## Danio rerio jac9 Jacalin 9

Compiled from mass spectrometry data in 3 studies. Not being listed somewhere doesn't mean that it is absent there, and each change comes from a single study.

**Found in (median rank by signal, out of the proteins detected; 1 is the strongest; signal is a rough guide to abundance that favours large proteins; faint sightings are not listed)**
eye — rank 830 of 1700 (2 studies, 330 to 1300)

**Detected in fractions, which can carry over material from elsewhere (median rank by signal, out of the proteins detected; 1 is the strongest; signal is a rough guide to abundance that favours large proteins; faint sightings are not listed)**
lens, cortex — rank 32 of 1600 (1 study)
lens, nucleus — rank 36 of 1500 (1 study)